# CFI Complement factor I, Bos taurus

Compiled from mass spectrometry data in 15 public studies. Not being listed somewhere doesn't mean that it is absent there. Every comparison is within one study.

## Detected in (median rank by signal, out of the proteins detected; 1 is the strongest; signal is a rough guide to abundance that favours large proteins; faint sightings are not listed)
- vitreous humor; no. 110 of 1200 (1 study)
- blood plasma; no. 76 of 220 (2 studies, 73 to 80)
- milk; no. 130 of 410 (2 studies, 120 to 150)
- testis; no. 500 of 4400 (1 study)
- milk (Bos mutus with Bos taurus); no. 160 of 410 (1 study)
- kefir (microbial community with Bos taurus); no. 210 of 390 (1 study)
- yogurt (microbial community with Bos taurus); no. 260 of 580 (1 study)
- corpus luteum; no. 520 of 1700 (1 study)
- cottage cheese (microbial community with Bos taurus); no. 410 of 700 (1 study)
- kidney; no. 1600 of 5200 (1 study)
- Brie cheese (microbial community with Bos taurus); no. 880 of 1400 (1 study)
- anterior pituitary; no. 1900 of 3800 (1 study)
- submandibular gland; no. 1800 of 3100 (1 study)
- rumen epithelium; no. 2000 of 3000 (1 study)
- arcuate nucleus; no. 3000 of 4300 (1 study)

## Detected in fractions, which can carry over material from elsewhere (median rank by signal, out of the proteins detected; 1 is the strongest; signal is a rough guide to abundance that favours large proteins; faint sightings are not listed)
- milk, extracellular vesicles; no. 130 of 490 (1 study)
- ovarian medulla, decellularized extracellular matrix; no. 400 of 2200 (1 study)
- ovarian cortex, decellularized extracellular matrix; no. 540 of 1900 (1 study)

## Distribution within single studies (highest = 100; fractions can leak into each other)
- ovarian medulla decellularized extracellular matrix 100, ovarian cortex decellularized extracellular matrix 67, endometrium decellularized extracellular matrix 57, oviduct decellularized extracellular matrix 29

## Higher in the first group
- injury plus cytokines vs untreated — culture medium of knee articular cartilage explants from 1-2-week-old calves — 2x (n=3)

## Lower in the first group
- pregnancy month >7 vs month 1-2 — corpus luteum of German Fleckvieh dairy cows — 1.9x (n=8)

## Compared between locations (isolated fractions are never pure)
- endometrium vs oviduct — Bos taurus decellularized extracellular matrix — 1.8x higher (n=10)